GSTT1 (Glutathione S-transferase theta-1) in Homo sapiens (entries 1 to 205 of 411)

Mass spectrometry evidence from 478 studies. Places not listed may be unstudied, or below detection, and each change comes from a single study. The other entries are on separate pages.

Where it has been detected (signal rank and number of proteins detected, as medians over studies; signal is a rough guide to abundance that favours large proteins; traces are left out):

- adrenal medulla	#250 of 2400 (1 study)
- pancreatic stroma	#400 of 5300 (1 study)
- seminal plasma	#150 of 780 (1 study)
- carotid artery	#270 of 2200 (1 study)
- articular chondrocytes	#490 of 7200 (1 study)
- infrarenal aorta	#340 of 2300 (1 study)
- femoral artery	#430 of 3600 (1 study)
- adrenal gland	#610 of 6300 (3 studies, 450 to 1200)
- right atrium	#570 of 5200 (1 study)
- prostate cancer organoids	#710 of 7100 (1 study)
- exocrine pancreas	#750 of 5800 (2 studies, 700 to 800)
- semen	#370 of 1300 (2 studies, 190 to 550)
- C3A cells	#610 of 3400 (1 study)
- soleus muscle	#630 of 3600 (1 study)
- left ventricle myocardium	#550 of 2700 (3 studies, 430 to 1400)
- hepatocytes	#660 of 3800 (6 studies, 280 to 1400)
- hepatocyte spheroids	#620 of 3200 (3 studies, 600 to 920)
- skin tumor	#900 of 6500 (1 study)
- kidney cortex	#790 of 4600 (2 studies, 740 to 840)
- primary hepatocytes	#840 of 4900 (3 studies, 350 to 860)
- urinary bladder	#880 of 4600 (1 study)
- liver	#900 of 4700 (19 studies, middle half 720 to 1200)
- kidney	#670 of 2500 (5 studies, 380 to 2000)
- pancreas	#900 of 4500 (5 studies, 580 to 1000)
- white matter	#820 of 3600 (3 studies, 770 to 2800)
- type 2 skeletal muscle fibers	#630 of 1900 (1 study)
- HepAD38 cells	#970 of 4400 (1 study)
- blood	#680 of 2200 (2 studies, 480 to 890)
- red blood cells	#420 of 800 (2 studies)
- substantia nigra	#1000 of 4800 (3 studies, 910 to 2400)
- HepaRG cells	#710 of 2200 (3 studies, 680 to 920)
- bile	#680 of 2000 (2 studies, 620 to 750)
- kidney tubulointerstitium	#1200 of 6800 (1 study)
- left ventricle	#1100 of 5300 (4 studies, 800 to 2000)
- myocardium	#810 of 2800 (1 study)
- brainstem	#980 of 4000 (1 study)
- visceral adipose tissue	#730 of 2300 (3 studies, 540 to 950)
- right ventricle myocardium	#790 of 2600 (1 study)
- VL-17A cells	#1200 of 6100 (1 study)
- nasal epithelium ALI culture (Homo sapiens with Severe acute respiratory syndrome coronavirus 2)	#1000 of 4300 (1 study)
- liver endothelial cells	#1500 of 8400 (1 study)
- pancreatic islets	#1100 of 4700 (3 studies, 800 to 1400)
- subcutaneous adipose tissue	#920 of 3100 (4 studies, 790 to 1900)
- nasal epithelium ALI culture	#1100 of 4300 (1 study)
- ovarian tumor	#1500 of 7700 (2 studies, 1400 to 1500)
- skeletal muscle	#770 of 2100 (15 studies, middle half 500 to 970)
- heart left ventricle	#1100 of 4300 (4 studies, 820 to 1600)
- tear fluid and conjunctival cells	#560 of 1100 (1 study)
- colon mucosa	#980 of 3300 (3 studies, 810 to 2900)
- LS174T cells	#1300 of 6000 (1 study)
- carotid atherosclerotic plaque	#950 of 3000 (2 studies, 600 to 1300)
- kidney tubules	#1200 of 5000 (1 study)
- hippocampus	#1100 of 4200 (1 study)
- prostate	#900 of 2500 (3 studies, 720 to 900)
- mitral valve	#970 of 3000 (1 study)
- type 1 skeletal muscle fibers	#780 of 1900 (1 study)
- intestinal epithelial cell monolayers	#1300 of 5500 (1 study)
- glomeruli	#1100 of 3800 (2 studies, 1100 to 1200)
- blood outgrowth endothelial cells	#1700 of 8300 (1 study)
- jejunal mucosa	#1500 of 6400 (1 study)
- NCI-H2030 cells	#1400 of 5600 (2 studies, 1000 to 1800)
- brown adipocytes	#1000 of 3100 (1 study)
- muscle-tendon tissue	#1000 of 3000 (1 study)
- glomerulus	#820 of 1900 (3 studies, 450 to 1700)
- skull bone marrow	#1200 of 4300 (1 study)
- tear fluid	#990 of 2700 (4 studies, 680 to 1100)
- meningioma	#770 of 1600 (2 studies, 650 to 890)
- bronchoalveolar lavage fluid	#1100 of 3200 (2 studies, 980 to 1200)
- choroid plexus organoids	#1500 of 6300 (1 study)
- thoracic aorta	#1600 of 6800 (1 study)
- lung airway cells	#760 of 1500 (1 study)
- iris	#1000 of 2800 (1 study)
- mature monocyte-derived dendritic cells	#1200 of 3800 (1 study)
- thyroid	#890 of 1900 (1 study)
- lens	#640 of 980 (1 study)
- left atrial appendage	#960 of 2200 (1 study)
- kidney organoids	#1300 of 4200 (1 study)
- cartilage chondrocytes	#1200 of 3100 (1 study)
- ocular surface	#840 of 1600 (1 study)
- interventricular septum	#1600 of 5400 (1 study)
- dermis	#1100 of 2500 (2 studies, 400 to 1700)
- intestinal organoid monolayers (Homo sapiens with microbial community)	#1700 of 6300 (1 study)
- jejunal enterocytes	#1700 of 6200 (1 study)
- air-liquid interface bronchial epithelial cultures (Homo sapiens with Rhinovirus C)	#940 of 1900 (1 study)
- cardiac organoids	#1600 of 5200 (2 studies, 810 to 2300)
- aortic valve	#1300 of 3800 (1 study)
- CaOV3 cells	#1600 of 5000 (1 study)
- synovial fibroblasts	#1700 of 6000 (1 study)
- lung	#1300 of 3400 (7 studies, 690 to 4000)
- dorsolateral prefrontal cortex	#1200 of 2800 (1 study)
- prostate tumor orthograft (Homo sapiens with Mus musculus)	#1200 of 3000 (1 study)
- temporal cortex	#1600 of 4800 (2 studies, 1500 to 1600)
- upper respiratory tract swabs (Homo sapiens with Severe acute respiratory syndrome coronavirus 2)	#800 of 1200 (1 study)
- trigeminal ganglion	#1100 of 2300 (1 study)
- liver spheroids	#1400 of 3700 (2 studies, 950 to 1900)
- paraganglioma	#1400 of 3500 (1 study)
- sensorimotor cortex	#1300 of 3200 (1 study)
- skin	#1600 of 4700 (5 studies, 640 to 3200)
- seminal vesicle	#1000 of 1800 (1 study)
- glioblastoma	#1900 of 6400 (3 studies, 1000 to 3900)
- cerebellar cortex	#910 of 1500 (1 study)
- sperm	#1400 of 3300 (6 studies, 260 to 2000)
- tubulointerstitium	#850 of 1300 (1 study)
- stem cell-derived cardiomyocyte aggregates	#1500 of 4000 (1 study)
- meninges	#1300 of 3100 (1 study)
- thrombus	#1200 of 2300 (1 study)
- pancreatic cancer cell lines	#1500 of 3500 (1 study)
- lung tumor	#1700 of 4700 (5 studies, 1000 to 3000)
- adipocytes	#1500 of 3700 (2 studies, 1200 to 1800)
- jejunal enteroids	#2000 of 6700 (1 study)
- exocrine pancreas parenchyma	#1200 of 2500 (1 study)
- microglia	#2100 of 7200 (1 study)
- colon	#1500 of 3500 (4 studies, 1000 to 1600)
- pancreatic tumor stroma	#1100 of 1900 (1 study)
- colon goblet cells	#2100 of 6800 (1 study)
- kidney endothelial cells	#2300 of 8500 (1 study)
- DU145 cells	#2000 of 6200 (2 studies, 1300 to 2800)
- ileum	#1500 of 3500 (1 study)
- cerebral cortex	#1900 of 5600 (3 studies, 1300 to 3300)
- bone marrow mesenchymal stromal cells	#2000 of 5800 (1 study)
- liver metastasis	#2200 of 7000 (1 study)
- cerebellum	#1500 of 3500 (4 studies, 1100 to 2600)
- HepG2 cells	#2000 of 6200 (19 studies, middle half 1300 to 2500)
- adipose tissue mast cells	#1400 of 3000 (1 study)
- RCC4 cells	#2100 of 6300 (1 study)
- esophagus	#2000 of 5900 (2 studies, 1800 to 2200)
- enteroids	#2100 of 6300 (1 study)
- lung endothelial cells	#2500 of 8500 (1 study)
- heart	#1600 of 3500 (4 studies, 1300 to 1800)
- skeletal muscle fibers	#1300 of 2400 (4 studies, 880 to 1500)
- skin organoid epidermis	#2300 of 7100 (1 study)
- JHOC-5 cells	#2200 of 6900 (2 studies, 2200 to 2300)
- LS180 cells	#2800 of 11000 (1 study)
- coronary artery smooth muscle cells	#1600 of 3600 (2 studies)
- rectal cancer	#1700 of 4000 (1 study)
- OE33 cells	#1700 of 3700 (1 study)
- monocyte-derived mature dendritic cells	#1700 of 3900 (1 study)
- middle temporal gyrus	#1600 of 3200 (1 study)
- 22Rv1 cells	#2000 of 5200 (5 studies, 1800 to 4100)
- brain	#2000 of 5100 (3 studies, 920 to 2300)
- pancreatic tumor epithelium	#1600 of 3200 (1 study)
- mural thrombus	#1200 of 1700 (1 study)
- tonsil	#2000 of 5000 (1 study)
- iPSC-derived cardiomyocytes	#2200 of 6200 (5 studies, 1300 to 4500)
- temporal lobe	#1700 of 3800 (1 study)
- dermal fibroblasts	#2100 of 5300 (4 studies, 1200 to 2600)
- H460 cells	#2300 of 6500 (1 study)
- brain endothelial cells	#2600 of 8500 (1 study)
- uterine fluid	#1400 of 2400 (1 study)
- LNCaP cells	#2300 of 6300 (5 studies, 1800 to 2400)
- endometrium	#1800 of 4000 (1 study)
- pelvis bone marrow	#2100 of 5500 (1 study)
- surgical drain fluid	#1200 of 1700 (1 study)
- frontal cortex	#1800 of 3900 (4 studies, 1300 to 2200)
- breast tumor	#2000 of 4600 (3 studies, 1400 to 3400)
- diffuse intrinsic pontine glioma cells	#1700 of 3300 (1 study)
- medulla oblongata	#1600 of 2900 (1 study)
- KURAMOCHI cells	#2100 of 5100 (1 study)
- mature monocyte-derived dendritic cells (Homo sapiens with human herpesvirus 2)	#1800 of 3800 (1 study)
- sputum	#1300 of 1800 (1 study)
- mature monocyte-derived dendritic cells (Homo sapiens with human herpesvirus 1)	#1800 of 3800 (1 study)
- monocyte-derived dendritic cells	#1400 of 2100 (1 study)
- BT40 cells	#2100 of 4600 (1 study)
- lymph node	#1400 of 2000 (1 study)
- monocyte-derived mature dendritic cells (Homo sapiens with Human alphaherpesvirus 1)	#1900 of 3900 (1 study)
- pancreatic duct-like organoids	#2100 of 5000 (2 studies, 2100 to 2200)
- glioblastoma tumor	#1700 of 3100 (1 study)
- skin mast cells	#1700 of 2900 (1 study)
- pancreatic tumor	#1600 of 2600 (3 studies, 1200 to 2900)
- cardiac endothelial cells	#2800 of 8400 (1 study)
- Panc-1 cells	#2500 of 6600 (5 studies, 1500 to 3900)
- pelvis	#2300 of 5400 (1 study)
- olfactory mucosa	#1800 of 3300 (1 study)
- MCF7-TR cells	#1700 of 3100 (1 study)
- mobilized peripheral blood CD34+ cells	#2800 of 8300 (1 study)
- GSC456 glioblastoma stem cells	#2600 of 7000 (1 study)
- SCaBER cells	#2300 of 5400 (1 study)
- HFF-1 cells (Homo sapiens with Monkeypox virus)	#1700 of 3000 (1 study)
- lung microvascular endothelial cells	#2100 of 4600 (1 study)
- pancreatic stellate cells	#2100 of 4200 (1 study)
- olfactory bulb	#1700 of 2700 (1 study)
- premotor cortex	#1900 of 3700 (1 study)
- organotypic epidermis	#2600 of 6700 (1 study)
- NIH:OVCAR-3 cells	#2300 of 4900 (1 study)
- HUVEC	#2600 of 6400 (2 studies, 2300 to 2900)
- skull	#2400 of 5100 (1 study)
- bronchial epithelial cells (Homo sapiens with Severe acute respiratory syndrome-related coronavirus)	#2400 of 5400 (1 study)
- GP2d cells	#2600 of 6200 (1 study)
- low-grade serous ovarian cancer cells	#1900 of 3400 (1 study)
- endothelial colony forming cells	#3100 of 8300 (1 study)
- peripheral blood mononuclear cells	#2600 of 5900 (2 studies, 2300 to 2900)
- aortic endothelial cells	#3100 of 8600 (1 study)
- cardiac fibroblasts	#2100 of 3900 (1 study)
- hESC-derived organoids	#2900 of 7200 (1 study)
- IGROV1 cells	#2400 of 5200 (1 study)
- occipital cortex	#2100 of 3800 (1 study)
- naive T cells	#2500 of 5400 (1 study)
- platelets	#2100 of 3800 (2 studies, 1800 to 2400)
- OE19 cells	#2000 of 3200 (1 study)
- Hs 578T cells	#2600 of 5500 (1 study)
- bronchial epithelial cells (Homo sapiens with Severe acute respiratory syndrome coronavirus 2)	#2600 of 5400 (1 study)
- melanoma	#2700 of 6100 (2 studies, 2400 to 3100)
- retina	#2300 of 4100 (2 studies, 780 to 3800)
- DLD-1 cells	#3400 of 8900 (3 studies, 3400 to 4800)
- SaOS-2 cells	#3000 of 7000 (1 study)